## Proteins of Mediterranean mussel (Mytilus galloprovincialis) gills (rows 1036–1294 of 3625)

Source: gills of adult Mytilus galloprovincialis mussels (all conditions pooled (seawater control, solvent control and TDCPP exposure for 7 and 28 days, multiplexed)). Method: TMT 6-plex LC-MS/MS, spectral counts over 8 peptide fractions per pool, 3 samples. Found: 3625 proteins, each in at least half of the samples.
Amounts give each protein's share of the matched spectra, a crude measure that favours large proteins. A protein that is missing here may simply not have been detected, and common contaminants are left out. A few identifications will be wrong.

| Rank | Gene name | Protein id | Protein | Amount (%) |
| --- | --- | --- | --- | --- |
| 1036 | MGAL_10B070892 | A0A8B6GTS1 | Omega-crystallin | 0.026 |
| 1037 | MGAL_10B054127 | A0A8B6D9H8 | W2 domain-containing protein | 0.026 |
| 1038 | MGAL_10B089457 | A0A8B6GY60 | D-dopachrome decarboxylase | 0.026 |
| 1039 | MGAL_10B059205 | A0A8B6E042 | Solute carrier family 66 member 2 | 0.026 |
| 1040 | MGAL_10B071074 | A0A8B6E2E1 | RNA-binding protein Musashi | 0.026 |
| 1041 | MGAL_10B071833 | A0A8B6F3A2 | 20S proteasome subunit alpha 1 | 0.026 |
| 1042 | MGAL_10B042192 | A0A8B6FQN1 | Eukaryotic translation initiation factor 3 subunit L | 0.026 |
| 1043 | MGAL_10B004825 | A0A8B6E5F8 | DNA-(apurinic or apyrimidinic site) endonuclease | 0.026 |
| 1044 | MGAL_10B031799 | A0A8B6GX54 | Fibulin-1 | 0.026 |
| 1045 | MGAL_10B045626 | A0A8B6GN93 | Radixin | 0.026 |
| 1046 | MGAL_10B057129 | A0A8B6FH65 | Valacyclovir hydrolase | 0.026 |
| 1047 | MGAL_10B091183 | A0A8B6DP77 | Nucleosome assembly protein 1-like 1 | 0.026 |
| 1048 | A0A0K0YB29 | A0A0K0YB29 | LKD-rich protein-1 | 0.026 |
| 1049 | MGAL_10B069418 | A0A8B6G2E0 | Sodium/potassium-transporting ATPase subunit beta | 0.026 |
| 1050 | MGAL_10B037094 | A0A8B6BWA9 | Very long-chain specific acyl-CoA dehydrogenase, mitochondrial | 0.026 |
| 1051 | MGAL_10B043909 | A0A8B6GY58 | Beta-chimaerin | 0.026 |
| 1052 | MGAL_10B068242 | A0A8B6EN17 | Large ribosomal subunit protein uL29 | 0.026 |
| 1053 | MGAL_10B090429 | A0A8B6FZ68 | TIR domain-containing protein | 0.026 |
| 1054 | MGAL_10B024799 | A0A8B6E3V3 | L-dopachrome isomerase | 0.026 |
| 1055 | MGAL_10B076934 | A0A8B6FDM2 | Signal peptidase complex subunit 3 | 0.026 |
| 1056 | MGAL_10B044422 | A0A8B6DH21 | receptor protein-tyrosine kinase | 0.026 |
| 1057 | MGAL_10B087404 | A0A8B6FSV1 | Uncharacterized protein | 0.026 |
| 1058 | MGAL_10B093700 | A0A8B6G424 | Splicing factor, proline- and glutamine-rich | 0.026 |
| 1059 | MGAL_10B072729 | A0A8B6GM25 | UspA domain-containing protein | 0.026 |
| 1060 | MGAL_10B040840 | A0A8B6DJM9 | AFG3 family protein | 0.026 |
| 1061 | MGAL_10B011238 | A0A8B6E5H1 | Peptidyl-prolyl cis-trans isomerase-like 6 | 0.026 |
| 1062 | MGAL_10B008825 | A0A8B6G8I1 | aldehyde dehydrogenase (NAD(+)) | 0.026 |
| 1063 | MGAL_10B072756 | A0A8B6D0S5 | C1q domain-containing protein | 0.026 |
| 1064 | MGAL_10B063621 | A0A8B6GN13 | NADP-dependent oxidoreductase domain-containing protein | 0.026 |
| 1065 | MGAL_10B026695 | A0A8B6EWP1 | Uncharacterized protein | 0.026 |
| 1066 | MGAL_10B009980 | A0A8B6FAS4 | Eukaryotic translation initiation factor 3 subunit M | 0.026 |
| 1067 | MGAL_10B041230 | A0A8B6CSF5 | Transmembrane 9 superfamily member | 0.026 |
| 1068 | MGAL_10B064617 | A0A8B6FVU5 | NADH dehydrogenase (Ubiquinone) 1 alpha subcomplex subunit 5 | 0.026 |
| 1069 | MGAL_10B004338 | A0A8B6CBH0 | ADF-H domain-containing protein | 0.026 |
| 1070 | MGAL_10B047065 | A0A8B6BJ79 | AP-1 complex subunit gamma | 0.026 |
| 1071 | MGAL_10B046751 | A0A8B6D188 | BTB domain-containing protein | 0.026 |
| 1072 | MGAL_10B052215 | A0A8B6CHD2 | Uncharacterized protein | 0.025 |
| 1073 | MGAL_10B060991 | A0A8B6EX90 | Uncharacterized protein | 0.025 |
| 1074 | MGAL_10B052765 | A0A8B6EQ50 | EF-hand domain-containing protein | 0.025 |
| 1075 | AM593_05886 | A0A3L5TUL4 | Apextrin C-terminal domain-containing protein | 0.025 |
| 1076 | MGAL_10B035451 | A0A8B6G0W6 | Actin beta/gamma 1 | 0.025 |
| 1077 | MGAL_10B029100 | A0A8B6DM52 | Uncharacterized protein | 0.025 |
| 1078 | MGAL_10B003048 | A0A8B6HDV2 | Arylsulfatase B | 0.025 |
| 1079 | MGAL_10B030257 | A0A8B6G107 | Phosphoglycerate kinase | 0.025 |
| 1080 | I6SBG2 | I6SBG2 | Glutathione peroxidase | 0.025 |
| 1081 | MGAL_10B065968 | A0A8B6C851 | Fatty acid amide hydrolase 2 | 0.025 |
| 1082 | MGAL_10B093231 | A0A8B6C4L7 | Transcriptional coactivator p15 (PC4) C-terminal domain-containing protein | 0.025 |
| 1083 | MGAL_10B051678 | A0A8B6ETX6 | Plasminogen activator inhibitor 1 RNA-binding protein | 0.025 |
| 1084 | MGAL_10B026103 | A0A8B6G582 | Uncharacterized protein | 0.025 |
| 1085 | MGAL_10B069027 | A0A8B6C1I8 | EF-hand domain-containing protein | 0.025 |
| 1086 | MGAL_10B071477 | A0A8B6D2T4 | ADP-ribosylation factor | 0.025 |
| 1087 | MGAL_10B071149 | A0A8B6HJ30 | SAP domain-containing ribonucleoprotein | 0.025 |
| 1088 | MGAL_10B076856 | A0A8B6E202 | Betaine-homocysteine S-methyltransferase | 0.025 |
| 1089 | MGAL_10B051120 | A0A8B6EA63 | Large ribosomal subunit protein uL22 | 0.025 |
| 1090 | MGAL_10B080599 | A0A8B6DQX4 | Lipocalin/cytosolic fatty-acid binding domain-containing protein | 0.025 |
| 1091 | MGAL_10B025309 | A0A8B6GM70 | Uncharacterized protein | 0.025 |
| 1092 | MGAL_10B060771 | A0A8B6BX68 | Centrin-1 | 0.025 |
| 1093 | MGAL_10B048835 | A0A8B6F6S0 | NADH dehydrogenase (Ubiquinone) Fe-S protein 8 | 0.025 |
| 1094 | MGAL_10B062801 | A0A8B6GSK5 | 26S proteasome regulatory subunit N2 | 0.025 |
| 1095 | MGAL_10B094417 | A0A8B6C7Q3 | Histidine triad (HIT) family protein | 0.025 |
| 1096 | MGAL_10B021873 | A0A8B6CQ13 | Protein transport protein SEC61 subunit alpha | 0.025 |
| 1097 | MGAL_10B003007 | A0A8B6DLS0 | 3-hydroxyisobutyryl-CoA hydrolase, mitochondrial | 0.025 |
| 1098 | MGAL_10B074848 | A0A8B6DNE4 | Methylglutaconyl-CoA hydratase | 0.025 |
| 1099 | MGAL_10B049696 | A0A8B6CCQ6 | Apple domain-containing protein | 0.025 |
| 1100 | MGAL_10B030409 | A0A8B6E4C0 | Amphiphysin | 0.025 |
| 1101 | MGAL_10B045549 | A0A8B6FTS3 | Tyrosine-protein kinase shark | 0.025 |
| 1102 | MGAL_10B011122 | A0A8B6H5W0 | Thioredoxin | 0.025 |
| 1103 | MGAL_10B039392 | A0A8B6ENM9 | Uncharacterized protein | 0.025 |
| 1104 | A0A0C5Q4G0 | A0A0C5Q4G0 | Galectin | 0.025 |
| 1105 | MGAL_10B028265 | A0A8B6FCA2 | Alpha-mannosidase | 0.025 |
| 1106 | MGAL_10B026320 | A0A8B6E894 | Plasminogen | 0.025 |
| 1107 | MGAL_10B032993 | A0A8B6FF49 | Uncharacterized protein | 0.025 |
| 1108 | MGAL_10B033489 | A0A8B6CIC8 | p24 family protein beta-1 | 0.025 |
| 1109 | MGAL_10B034393 | A0A8B6BYF1 | Splicing factor U2AF subunit | 0.024 |
| 1110 | MGAL_10B006662 | A0A8B6FZD9 | Large subunit ribosomal protein L18e | 0.024 |
| 1111 | MGAL_10B065331 | A0A8B6ERZ5 | Protein quaking | 0.024 |
| 1112 | MGAL_10B040381 | A0A8B6H9Y1 | small monomeric GTPase | 0.024 |
| 1113 | MGAL_10B093451 | A0A8B6EPF3 | CSD domain-containing protein | 0.024 |
| 1114 | MGAL_10B048711 | A0A8B6FUG8 | 26S proteasome non-ATPase regulatory subunit 13 | 0.024 |
| 1115 | MGAL_10B055244 | A0A8B6DJ40 | VHS domain-containing protein | 0.024 |
| 1116 | MGAL_10B049408 | A0A8B6G941 | Ras-related protein Rab-35 | 0.024 |
| 1117 | MGAL_10B015749 | A0A8B6CXE7 | Transgelin | 0.024 |
| 1118 | MGAL_10B018275 | A0A8B6FLH4 | Dynein heavy chain tail domain-containing protein | 0.024 |
| 1119 | MGAL_10B021156 | A0A8B6EK07 | 40S ribosomal protein S26 | 0.024 |
| 1120 | MGAL_10B066262 | A0A8B6EUB2 | Cytochrome P450, family 20, subfamily A | 0.024 |
| 1121 | MGAL_10B030682 | A0A8B6HRK0 | Sulfhydryl light chain | 0.024 |
| 1122 | MGAL_10B033427 | A0A8B6GCA5 | Translocon-associated protein subunit delta | 0.024 |
| 1123 | A0A0C5PIV4 | A0A0C5PIV4 | Allograft inflammatory factor-1 | 0.024 |
| 1124 | MGAL_10B011465 | A0A8B6BVE0 | Hydroxysteroid dehydrogenase-like protein 2 | 0.024 |
| 1125 | MGAL_10B014430 | A0A8B6GQQ8 | Ig-like domain-containing protein | 0.024 |
| 1126 | MGAL_10B046878 | A0A8B6G4G0 | Selenoprotein F/M domain-containing protein | 0.024 |
| 1127 | MGAL_10B063818 | A0A8B6D8N2 | Integrin beta | 0.024 |
| 1128 | MGAL_10B085277 | A0A8B6DH95 | Arachidonate 5-lipoxygenase | 0.024 |
| 1129 | MGAL_10B015220 | A0A8B6D9K2 | P-type domain-containing protein | 0.024 |
| 1130 | MGAL_10B008143 | A0A8B6F1F9 | GPR158/179 extracellular domain-containing protein | 0.024 |
| 1131 | MGAL_10B063123 | A0A8B6C7W9 | Ig-like domain-containing protein | 0.024 |
| 1132 | MGAL_10B028162 | A0A8B6FDQ4 | Structural maintenance of chromosomes protein | 0.024 |
| 1133 | MGAL_10B051928 | A0A8B6F3Y2 | cysteine--tRNA ligase | 0.024 |
| 1134 | MGAL_10B027900 | A0A8B6DZU2 | Wiskott-Aldrich syndrome protein family member | 0.024 |
| 1135 | MGAL_10B094621 | H6BJI3 | Myticin C | 0.024 |
| 1136 | MGAL_10B029655 | A0A8B6HRC5 | 5'-3' exoribonuclease | 0.024 |
| 1137 | MGAL_10B040486 | A0A8B6H8S1 | Troponin T, fast skeletal muscle | 0.024 |
| 1138 | MGAL_10B024058 | A0A8B6HSW4 | Kindlin 2 | 0.024 |
| 1139 | G5D8W3 | G5D8W3 | fructose-bisphosphate aldolase | 0.024 |
| 1140 | MGAL_10B031320 | A0A8B6CM93 | MACPF domain-containing protein | 0.024 |
| 1141 | MGAL_10B005683 | A0A8B6DVT2 | Small ribosomal subunit protein uS12 | 0.024 |
| 1142 | MGAL_10B065556 | A0A8B6BL29 | UDP-glucuronosyltransferase | 0.024 |
| 1143 | MGAL_10B055307 | A0A8B6CAM7 | Uncharacterized protein | 0.024 |
| 1144 | MGAL_10B066282 | A0A8B6F200 | Limbic system-associated membrane protein | 0.024 |
| 1145 | MGAL_10B020783 | A0A8B6FSK2 | Uncharacterized protein | 0.024 |
| 1146 | MGAL_10B036827 | A0A8B6DZY1 | Transcription factor BTF3 | 0.024 |
| 1147 | MGAL_10B027626 | A0A8B6DKX6 | Enoyl-CoA delta isomerase 1, mitochondrial | 0.024 |
| 1148 | MGAL_10B092275B | A0A8B6CLZ5 | Uncharacterized protein | 0.024 |
| 1149 | MGAL_10B026929 | A0A8B6CVW2 | 40S ribosomal protein S27 | 0.024 |
| 1150 | MGAL_10B001464 | A0A8B6EMD6 | NADH dehydrogenase (Ubiquinone) 1 alpha subcomplex subunit 10 | 0.023 |
| 1151 | MGAL_10B059871 | A0A8B6GLG4 | Prefoldin subunit 1 | 0.023 |
| 1152 | MGAL_10B059575 | A0A8B6H8S0 | Galectin domain-containing protein | 0.023 |
| 1153 | MGAL_10B011262 | A0A8B6BQZ3 | Uncharacterized protein | 0.023 |
| 1154 | MGAL_10B050146 | A0A8B6FFL0 | Polyadenylate-binding protein | 0.023 |
| 1155 | MGAL_10B033370 | A0A8B6BNP6 | ADP-ribose pyrophosphatase | 0.023 |
| 1156 | MGAL_10B058923 | A0A8B6CJR7 | CCHC-type domain-containing protein | 0.023 |
| 1157 | MGAL_10B051576 | A0A8B6EW69 | Cilia- and flagella-associated protein 91 | 0.023 |
| 1158 | MGAL_10B078685 | A0A8B6CQW2 | Uncharacterized protein | 0.023 |
| 1159 | MGAL_10B027263 | A0A8B6DDK2 | small monomeric GTPase | 0.023 |
| 1160 | MGAL_10B046681 | A0A8B6F6V7 | Cytoplasmic FMR1-interacting protein | 0.023 |
| 1161 | MGAL_10B042003 | A0A8B6BYF3 | Uncharacterized protein | 0.023 |
| 1162 | MGAL_10B070940 | A0A8B6E3L4 | Nucleolysin TIA-1/TIAR | 0.023 |
| 1163 | MGAL_10B021926 | A0A8B6HS34 | Dynein axonemal assembly factor 5 TPR repeats domain-containing protein | 0.023 |
| 1164 | MGAL_10B025405 | A0A8B6BVN2 | Agrin | 0.023 |
| 1165 | MGAL_10B068449 | A0A8B6CMY8 | non-specific serine/threonine protein kinase | 0.023 |
| 1166 | MGAL_10B028366 | A0A8B6G0R5 | Mitochondrial-processing peptidase subunit beta | 0.023 |
| 1167 | MGAL_10B076708 | A0A8B6G3W0 | Uncharacterized protein | 0.023 |
| 1168 | MGAL_10B078302 | A0A8B6D0R4 | Deoxyribose-phosphate aldolase | 0.023 |
| 1169 | MGAL_10B034337 | A0A8B6FD83 | Collagen, type II, alpha | 0.023 |
| 1170 | MGAL_10B049479 | A0A8B6DAX4 | LDLR chaperone MESD | 0.023 |
| 1171 | MGAL_10B021546 | A0A8B6BDL3 | Thioredoxin domain-containing protein 3 | 0.023 |
| 1172 | MGAL_10B048500 | A0A8B6EFB2 | PDZ domain-containing protein | 0.023 |
| 1173 | MGAL_10B032973 | A0A8B6EWB3 | ATPase family AAA domain-containing protein 3A/B | 0.023 |
| 1174 | MGAL_10B077028 | A0A8B6EEE8 | Uncharacterized protein | 0.023 |
| 1175 | MGAL_10B036586 | A0A8B6D0B7 | Ubiquitin-conjugating enzyme E2 N | 0.023 |
| 1176 | MGAL_10B007154 | A0A8B6E653 | Uncharacterized protein | 0.023 |
| 1177 | MGAL_10B075222 | A0A8B6DTY9 | SHSP domain-containing protein | 0.023 |
| 1178 | MGAL_10B088787 | A0A8B6EMV2 | Proteasome subunit alpha type-2 | 0.023 |
| 1179 | MGAL_10B040702 | A0A8B6DFL9 | NADH dehydrogenase (Ubiquinone) 1 alpha subcomplex subunit 8 | 0.023 |
| 1180 | MGAL_10B080957 | A0A8B6EDJ9 | PDZ domain-containing protein GIPC | 0.023 |
| 1181 | MGAL_10B012216 | A0A8B6G4A3 | Pyruvate carboxylase | 0.023 |
| 1182 | B3EWR1 | B3EWR1 | Alpha-D-galactose-binding lectin | 0.023 |
| 1183 | MGAL_10B065698 | A0A8B6CAT0 | Ubiquitin carboxyl-terminal hydrolase 7 | 0.023 |
| 1184 | MGAL_10B059174 | A0A8B6FY69 | fructose-bisphosphatase | 0.023 |
| 1185 | MGAL_10B075138 | A0A8B6CIE6 | Isocitrate dehydrogenase | 0.023 |
| 1186 | MGAL_10B032242 | A0A8B6H2U4 | Uncharacterized protein | 0.023 |
| 1187 | MGAL_10B028656 | A0A8B6HRB9 | Uncharacterized protein | 0.023 |
| 1188 | MGAL_10B048341 | A0A8B6HDD1 | Adenylyl cyclase-associated protein | 0.023 |
| 1189 | MGAL_10B010033 | A0A8B6ED11 | S-formylglutathione hydrolase | 0.023 |
| 1190 | MGAL_10B009927 | A0A8B6GI48 | cAMP-dependent protein kinase | 0.023 |
| 1191 | MGAL_10B069237 | A0A8B6H3F8 | YTH domain-containing family protein | 0.023 |
| 1192 | MGAL_10B050850 | A0A8B6ELN6 | Ciliogenesis-associated TTC17-interacting protein | 0.023 |
| 1193 | MGAL_10B038868 | A0A8B6DK71 | Neurexin | 0.023 |
| 1194 | MGAL_10B048308 | A0A8B6EZ72 | Uncharacterized protein | 0.023 |
| 1195 | MGAL_10B013438 | A0A8B6HEK0 | Interleukin enhancer-binding factor 2 | 0.023 |
| 1196 | MGAL_10B002486 | A0A8B6DLY5 | Ubiquitin carboxyl-terminal hydrolase | 0.023 |
| 1197 | MGAL_10B028728 | A0A8B6BUQ4 | Cystatin-A/B | 0.023 |
| 1198 | MGAL_10B058542 | A0A8B6DVP0 | C1q domain-containing protein | 0.023 |
| 1199 | MGAL_10B034658 | A0A8B6GVV3 | Vacuolar protein sorting-associated protein 13A/C | 0.022 |
| 1200 | MGAL_10B053528 | A0A8B6G398 | Golgi integral membrane protein 4 | 0.022 |
| 1201 | MGAL_10B089913 | A0A8B6BZ12 | Reverse transcriptase domain-containing protein | 0.022 |
| 1202 | MGAL_10B042618 | A0A8B6EI42 | Steroid 21-hydroxylase | 0.022 |
| 1203 | MGAL_10B052977 | A0A8B6EGU4 | Dynactin 1 | 0.022 |
| 1204 | MGAL_10B090959 | A0A8B6D8K5 | cAMP-dependent protein kinase type II regulatory subunit | 0.022 |
| 1205 | MGAL_10B007170 | A0A8B6D801 | Uncharacterized protein | 0.022 |
| 1206 | MGAL_10B042944 | A0A8B6CXG1 | Nucleoprotein TPR | 0.022 |
| 1207 | MGAL_10B077682 | A0A8B6BZV6 | Uncharacterized protein | 0.022 |
| 1208 | MGAL_10B090100 | A0A8B6E187 | Blast:Actin, cytoplasmic 1 | 0.022 |
| 1209 | MGAL_10B092224A | A0A8B6DFH9 | acetate--CoA ligase | 0.022 |
| 1210 | MGAL_10B028545 | A0A8B6GA12 | Mab-21-like nucleotidyltransferase domain-containing protein | 0.022 |
| 1211 | MGAL_10B036012 | A0A8B6CK78 | NF-kappa-B inhibitor zeta | 0.022 |
| 1212 | MGAL_10B054401 | A0A8B6G5Z8 | Cilia- and flagella-associated protein 251 | 0.022 |
| 1213 | MGAL_10B071160 | A0A8B6BEW3 | Proteasome subunit beta | 0.022 |
| 1214 | MGAL_10B019251 | A0A8B6H194 | Centrin-1 | 0.022 |
| 1215 | MGAL_10B075248 | A0A8B6EIQ6 | Protein sleepless | 0.022 |
| 1216 | MGAL_10B018105 | A0A8B6H305 | NCK-associated protein 1 | 0.022 |
| 1217 | MGAL_10B001412 | A0A8B6FA18 | Arp2/3 complex 41 kDa subunit | 0.022 |
| 1218 | MGAL_10B077170 | A0A8B6FT00 | DnaJ homolog subfamily B member 5 | 0.022 |
| 1219 | MGAL_10B076032 | A0A8B6EQG5 | Fibrinogen C-terminal domain-containing protein | 0.022 |
| 1220 | MGAL_10B006584 | A0A8B6BZ76 | Uncharacterized protein | 0.022 |
| 1221 | MGAL_10B029054 | A0A8B6DSZ8 | Doublecortin domain-containing protein | 0.022 |
| 1222 | MGAL_10B030242 | A0A8B6D9Q5 | Splicing factor, arginine/serine-rich 2 | 0.022 |
| 1223 | MGAL_10B001793 | A0A8B6F0S7 | Niemann-Pick C2 protein | 0.022 |
| 1224 | MGAL_10B080022 | A0A8B6E7Q3 | TNF receptor-associated factor 2 | 0.022 |
| 1225 | MGAL_10B030447 | A0A8B6F888 | EF-hand domain-containing protein | 0.022 |
| 1226 | MGAL_10B008745 | A0A8B6FV33 | Sushi domain-containing protein | 0.022 |
| 1227 | MGAL_10B061317 | A0A8B6H4U1 | START domain-containing protein | 0.022 |
| 1228 | MGAL_10B050214 | A0A8B6EA29 | Ectoine hydroxylase | 0.022 |
| 1229 | MGAL_10B071973 | A0A8B6CSN9 | N-acetyl-D-glucosamine kinase | 0.022 |
| 1230 | MGAL_10B061956 | A0A8B6ENF7 | Melanoma-associated antigen p97 | 0.022 |
| 1231 | MGAL_10B094620 | A0A8B6EGG6 | Myticin A protein | 0.022 |
| 1232 | MGAL_10B021945 | A0A8B6DIC8 | Serrate RNA effector molecule homolog | 0.022 |
| 1233 | MGAL_10B049522 | A0A8B6CK63 | 40S ribosomal protein S21 | 0.022 |
| 1234 | H2A.Z | H6T4K6 | Histone H2A | 0.022 |
| 1235 | MGAL_10B041703 | A0A8B6CAV2 | Uncharacterized protein | 0.022 |
| 1236 | MGAL_10B004323 | A0A8B6BL53 | small monomeric GTPase | 0.022 |
| 1237 | A0A0C5PIY0 | A0A0C5PIY0 | TNF ligand-like 1 | 0.022 |
| 1238 | MGAL_10B086402 | A0A8B6DSP0 | Rho guanine nucleotide exchange factor 11 | 0.022 |
| 1239 | MGAL_10B063693 | A0A8B6HEZ7 | Small nuclear ribonucleoprotein Sm D3 | 0.022 |
| 1240 | MGAL_10B070744 | A0A8B6EVC3 | Calcium uniporter protein | 0.022 |
| 1241 | MGAL_10B046523 | A0A8B6ELI7 | RRM domain-containing protein | 0.022 |
| 1242 | MGAL_10B048106 | A0A8B6CNV4 | KY-like immunoglobulin-like domain-containing protein | 0.022 |
| 1243 | MGAL_10B065949 | A0A8B6BW66 | Small glutamine-rich tetratricopeptide repeat-containing protein alpha | 0.022 |
| 1244 | MGAL_10B064782 | A0A8B6HDP9 | Uncharacterized protein | 0.022 |
| 1245 | MGAL_10B012472 | A0A8B6CSF1 | Deltamethrin resistance protein prag01 domain-containing protein | 0.022 |
| 1246 | MGAL_10B041564 | A0A8B6F6T7 | FAS1 domain-containing protein | 0.022 |
| 1247 | MGAL_10B034925 | A0A8B6FB62 | Uncharacterized protein | 0.022 |
| 1248 | MGAL_10B058231 | A0A8B6CBB5 | SLIT-ROBO Rho GTPase activating protein | 0.022 |
| 1249 | MGAL_10B086319 | A0A8B6CJM7 | U1 small nuclear ribonucleoprotein A | 0.022 |
| 1250 | MGAL_10B006061 | A0A8B6FWZ8 | EF-hand domain-containing protein | 0.022 |
| 1251 | MGAL_10B030722 | A0A8B6GUF9 | non-specific serine/threonine protein kinase | 0.022 |
| 1252 | MGAL_10B024409 | A0A8B6CN84 | EF-hand domain-containing protein | 0.021 |
| 1253 | MGAL_10B044508 | A0A8B6BZA3 | Protein dpy-30 homolog | 0.021 |
| 1254 | MGAL_10B030098 | A0A8B6HHU2 | Splicing factor 3B subunit 3 | 0.021 |
| 1255 | MGAL_10B026254 | A0A8B6DKT5 | Tubulin beta chain | 0.021 |
| 1256 | MGAL_10B070901 | A0A8B6EUV2 | Aldehyde dehydrogenase domain-containing protein | 0.021 |
| 1257 | MGAL_10B064556 | A0A8B6HGF0 | Splicing factor, arginine/serine-rich 3 | 0.021 |
| 1258 | MGAL_10B033588 | A0A8B6F4T0 | Dynein light intermediate chain | 0.021 |
| 1259 | MGAL_10B014535 | A0A8B6DHK3 | Lysyl-tRNA synthetase, class II | 0.021 |
| 1260 | MGAL_10B015620 | A0A8B6D4Z7 | VWFA domain-containing protein | 0.021 |
| 1261 | MGAL_10B003539 | A0A8B6BG46 | cathepsin X | 0.021 |
| 1262 | MGAL_10B055884 | A0A8B6GJD7 | Methylmalonyl-CoA epimerase, mitochondrial | 0.021 |
| 1263 | MGAL_10B076283 | A0A8B6CDR5 | Acetyl-CoA hydrolase | 0.021 |
| 1264 | MGAL_10B072246 | A0A8B6EJM4 | Tight junction protein 1 | 0.021 |
| 1265 | MGAL_10B017802 | A0A8B6GG94 | Diazepam-binding inhibitor (GABA receptor modulator, acyl-CoA-binding protein) | 0.021 |
| 1266 | MGAL_10B009946 | A0A8B6GKW9 | Prefoldin subunit 4 | 0.021 |
| 1267 | MGAL_10B021662 | A0A8B6C578 | Malate dehydrogenase, cytoplasmic | 0.021 |
| 1268 | MGAL_10B013252 | A0A8B6GPB5 | Uncharacterized protein | 0.021 |
| 1269 | MgC1q8 | F0V445 | Putative C1q domain containing protein MgC1q8 | 0.021 |
| 1270 | MGAL_10B081062 | A0A8B6G2D2 | Cytochrome c oxidase subunit 5b | 0.021 |
| 1271 | MGAL_10B080421 | A0A8B6HF91 | Uncharacterized protein | 0.021 |
| 1272 | MGAL_10B063286 | A0A8B6BR78 | Retinal-binding protein | 0.021 |
| 1273 | MGAL_10B058950 | A0A8B6DES8 | Stalled ribosome sensor GCN1-like N-terminal domain-containing protein | 0.021 |
| 1274 | MGAL_10B081996 | A0A8B6C387 | Uncharacterized protein | 0.021 |
| 1275 | MGAL_10B057936 | A0A8B6CHQ8 | Stalled ribosome sensor GCN1-like HEAT repeats region domain-containing protein | 0.021 |
| 1276 | MGAL_10B029209 | A0A8B6HGJ1 | Coiled-coil-helix-coiled-coil-helix domain-containing protein 3, mitochondrial | 0.021 |
| 1277 | MGAL_10B071617 | A0A8B6BS24 | Uncharacterized protein | 0.021 |
| 1278 | MGAL_10B022127 | A0A8B6GZ77 | Programmed cell death protein 4 | 0.021 |
| 1279 | MGAL_10B092279A | A0A8B6EYB0 | Uncharacterized protein | 0.021 |
| 1280 | MGAL_10B043406 | A0A8B6H944 | 6-phosphofructokinase | 0.021 |
| 1281 | MGAL_10B055846 | A0A8B6FNK9 | Uncharacterized protein | 0.021 |
| 1282 | AM593_03328 | A0A3L5TSG4 | Uncharacterized protein | 0.021 |
| 1283 | MGAL_10B032605 | A0A8B6BZM8 | Signal peptidase complex catalytic subunit SEC11 | 0.021 |
| 1284 | MGAL_10B077415 | A0A8B6D7Q7 | Band 7 domain-containing protein | 0.021 |
| 1285 | MGAL_10B020689 | A0A8B6CB06 | Caspase 7 | 0.021 |
| 1286 | MGAL_10B031769 | A0A8B6CFE5 | Sulfhydryl light chain | 0.021 |
| 1287 | MGAL_10B080772 | A0A8B6E1M7 | Uncharacterized protein | 0.021 |
| 1288 | MGAL_10B010104 | A0A8B6HE85 | Ankyrin repeat domain-containing protein 45 | 0.021 |
| 1289 | MGAL_10B048039 | A0A8B6GC26 | Prefoldin subunit 3 | 0.021 |
| 1290 | MGAL_10B036641 | A0A8B6D977 | DRBM domain-containing protein | 0.021 |
| 1291 | MGAL_10B033857 | A0A8B6EM96 | non-specific serine/threonine protein kinase | 0.021 |
| 1292 | MGAL_10B092279B | A0A8B6EY31 | Uncharacterized protein | 0.021 |
| 1293 | MGAL_10B057782 | A0A8B6E8X9 | Actin | 0.021 |
| 1294 | MGAL_10B067316 | A0A8B6FQS1 | Matrix metalloproteinase-14 (Membrane-inserted) | 0.021 |